APOM Apolipoprotein M in Sus scrofa

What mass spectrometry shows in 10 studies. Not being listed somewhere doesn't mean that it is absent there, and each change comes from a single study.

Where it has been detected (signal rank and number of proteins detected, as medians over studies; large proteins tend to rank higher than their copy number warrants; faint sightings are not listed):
  blood plasma  rank 78 of 1000 (1 study)
  blood serum  rank 90 of 320 (1 study)
  cerebrospinal fluid  rank 510 of 740 (1 study)
  liver  rank 1900 of 5600 (1 study)
  lung  rank 2300 of 6100 (1 study)
  longissimus dorsi muscle  rank 2500 of 5100 (1 study)
  lung  rank 2500 of 4600 (1 study)
  right atrium  rank 3100 of 5200 (1 study)

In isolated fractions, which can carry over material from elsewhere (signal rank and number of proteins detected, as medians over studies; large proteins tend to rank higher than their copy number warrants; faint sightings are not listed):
  blood plasma, depleted of abundant proteins  rank 140 of 1100 (1 study)
  blood serum, depleted of abundant proteins  rank 91 of 390 (1 study)

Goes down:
  blood plasma of female Yorkshire pigs depleted of abundant proteins, 36 h into the experiment; abdominal sepsis with early APRV vs sham laparotomy: 2.5-fold (n=4)
  longissimus dorsi muscle of small-body Lijiang pigs; 6 months vs 0 months old, small-body Lijiang pigs: quantified only in small 0 mo (n=3)